**Grap2 GRB2-related adaptor protein 2, Mus musculus**

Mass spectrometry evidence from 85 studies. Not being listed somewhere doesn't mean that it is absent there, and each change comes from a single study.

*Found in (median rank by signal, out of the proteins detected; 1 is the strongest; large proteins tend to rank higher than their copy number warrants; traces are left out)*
• spleen T cells [no. 220 of 3300 (1 study)]
• γδT17 cells [no. 390 of 6100 (1 study)]
• Th2 cells [no. 440 of 7200 (2 studies, 300 to 590)]
• CD8+ T cells [no. 490 of 6500 (15 studies, middle half 450 to 870)]
• naive CD4+ T cells [no. 450 of 3500 (4 studies, 120 to 640)]
• CD4+ T cells [no. 630 of 6100 (9 studies, middle half 440 to 860)]
• naive CD8+ T cells [no. 560 of 4700 (2 studies, 330 to 800)]
• activated splenocytes [no. 610 of 5000 (1 study)]
• thymus [no. 820 of 7800 (3 studies, 400 to 1000)]
• splenic CD4+ T cells [no. 440 of 1700 (1 study)]
• cytotoxic T cells [no. 860 of 6600 (5 studies, 390 to 960)]
• T cells [no. 760 of 5100 (4 studies, 470 to 900)]
• T-cell blasts [no. 740 of 4100 (1 study)]
• induced regulatory T cells [no. 760 of 3800 (1 study)]
• mast cells [no. 1000 of 6600 (1 study)]
• activated T cells [no. 710 of 2300 (1 study)]
• natural killer cells [no. 1000 of 4600 (2 studies, 960 to 1100)]
• activated CD4+ T cells [no. 1500 of 4600 (2 studies, 1200 to 1800)]
• Th17 cells [no. 1600 of 4600 (2 studies, 920 to 2200)]
• alveolar macrophages [no. 1600 of 4000 (1 study)]
• spleen [no. 2000 of 6100 (11 studies, middle half 1300 to 2400)]
• lymph node T cells [no. 2200 of 7000 (1 study)]
• marginal zone B cells [no. 2100 of 4900 (1 study)]
• splenic marginal zone B cells [no. 2100 of 4900 (1 study)]
• activated B cells [no. 2800 of 7800 (2 studies, 2300 to 3300)]
• cortical thymic epithelial cells [no. 1700 of 2900 (1 study)]
• spleen B cells [no. 2500 of 5900 (2 studies, 2400 to 2700)]
• peritoneal mast cells [no. 2700 of 4700 (1 study)]
• B cells [no. 3400 of 6800 (2 studies, 1800 to 5000)]
• splenic red pulp macrophages [no. 3600 of 6400 (1 study)]
• lung [no. 4200 of 7100 (4 studies, 2000 to 6200)]
• femur [no. 4000 of 6200 (1 study)]
• forearm bone [no. 4000 of 6400 (1 study)]
• ML-1 cells [no. 4400 of 7100 (1 study)]
• spinal cord macrophages [no. 4700 of 8400 (1 study)]
• pelvis [no. 4100 of 6100 (1 study)]

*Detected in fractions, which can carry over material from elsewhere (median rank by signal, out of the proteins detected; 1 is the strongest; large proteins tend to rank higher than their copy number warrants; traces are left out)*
• T-cell blasts, T-cell immunological synaptosomes [no. 340 of 3300 (1 study)]
• cytotoxic T cells, extracellular vesicles [no. 440 of 1500 (1 study)]
• induced regulatory T cells, cell surface [no. 560 of 2400 (1 study)]
• T-cell blasts, exosomes [no. 840 of 3500 (1 study)]

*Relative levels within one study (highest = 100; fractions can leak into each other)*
• thymus 100, spleen 28, lung 8

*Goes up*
• TLR9 ligand added vs none, in Rock1 knockout B cells stimulated with anti-IgM and anti-CD40, in splenic CD23+ B cells from mice, purified and stimulated in vitro: 1.5-fold (n=4)
• GATA-2 -77 enhancer mutant vs wild type, in FACS-sorted blood progenitor cells from mice: 2.1-fold (n=3)
• Compound 27 Elovl1 inhibitor (5 days) vs vehicle, in cytoplasmic fraction of bone marrow cells from INR leukemic mice co-cultured with bone marrow endothelial cells: 3.4-fold (n=3)
• Compound 27 Elovl1 inhibitor (7 days) vs vehicle, in membrane fraction of bone marrow cells from INR leukemic mice co-cultured with bone marrow endothelial cells: 1.5-fold (n=3)
• leukemia with heterozygous mutant IL7R vs control pro/pre-B cells, in sorted CD45-intermediate B220-intermediate IgM-negative pro- and pre-B cell precursors from bone marrow of mice: 2.1-fold (n=3)
• leukemia with homozygous mutant IL7R vs control pro/pre-B cells, in sorted CD45-intermediate B220-intermediate IgM-negative pro- and pre-B cell precursors from bone marrow of mice: 6.6-fold (n=3)
• IL-4 vs untreated, in cultured primary mouse mast cells: 1.6-fold (n=4)
• IgE and IL-4 vs untreated, in cultured primary mouse mast cells: 1.8-fold (n=4)
• IL-4 and IL-33 vs untreated, in cultured primary mouse mast cells: 1.8-fold (n=4)
• IgE, IL-4 and IL-33 vs untreated, in cultured primary mouse mast cells: 2-fold (n=4)
• imiquimod with vehicle gel vs vehicle gel only, in back skin of adult mice: 1.7-fold (n=6)
• 4 weeks vs 1 week of age, in spleen of C57BL/6J mice: 2.5-fold (n=10)

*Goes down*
• LPS + IL-4 stimulation vs naive, in primary B cells from mouse lymph nodes, activated in culture: 2.7-fold (n=3)
• activated vs naive, in primary B cells from mouse lymph nodes: 3.7-fold (n=3)
• LPS and IL-4 (24 h) vs naive, in CD19+ B cells sorted from lymph nodes of adult C57BL/6 mice: 2.6-fold (n=3)
• anti-CD40 (40 h) vs naive, in B cells purified from lymph nodes of adult C57BL/6 mice: 1.6-fold (n=3)
• anti-CD40 + IL-4 (40 h) vs naive, in B cells purified from lymph nodes of adult C57BL/6 mice: 3.4-fold (n=3)
• anti-IgM (40 h) vs naive, in B cells purified from lymph nodes of adult C57BL/6 mice: 12-fold (n=3)
• anti-IgM + anti-CD40 (40 h) vs naive, in B cells purified from lymph nodes of adult C57BL/6 mice: 11-fold (n=3); this study has 2 more such comparisons
• CD3/CD28 activation for 24 h vs non-stimulated, empty vector, in primary CD4+ T cells from mice transduced with an empty vector: 2.2-fold (n=4)
• CD3/CD28 activation for 48 h vs non-stimulated, empty vector, in primary CD4+ T cells from mice transduced with an empty vector: 2.8-fold (n=4)
• CD3/CD28 stimulation for 48 h vs not stimulated, Foxk1 knockout, in CD8+ T cells from wild-type mice: 2.1-fold (n=4)
• high-fat diet-induced obesity vs chow-fed control, in inguinal white adipose tissue of adult male C57BL/6J mice: 1.9-fold (n=5)
• 24 h activation with anti-CD3/CD28 vs resting, young mice, in naive CD4+ T cells purified from spleens of mice: 2.2-fold (n=3)
• activated (CD11a-positive) vs control (CD11a-negative) CD4+ T cells, in P2rx7 knockout mice, in flow-sorted splenic CD4+ T cells from Plasmodium chabaudi-infected mice at day 6 of infection: 1.7-fold (n=3)

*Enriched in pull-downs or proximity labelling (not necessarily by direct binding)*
• CD6-Strep-tag pull-down vs untagged wild-type control, both stimulated 30 s with anti-CD3 and anti-CD4, in Strep-Tactin pull-downs from long-term expanded primary CD4+ T cells of C57BL/6 mice: 19-fold (n=11)
• CD6-Strep-tag pull-down vs untagged wild-type control, both treated 300 s with pervanadate, in Strep-Tactin pull-downs from long-term expanded primary CD4+ T cells of C57BL/6 mice: 71-fold (n=9)

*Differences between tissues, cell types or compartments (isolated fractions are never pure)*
• cTECs vs mTECs, in Mus musculus: 1.6-fold higher (n=3)
• sorted mast cells vs total peritoneal exudate cells, in Mus musculus: 2.7-fold higher (n=6)
• TIS vs parental cell lysate, in Mus musculus T-cell blasts: 3.9-fold higher (n=3)
• thymus vs spleen, in Mus musculus: 3.1-fold higher (n=3)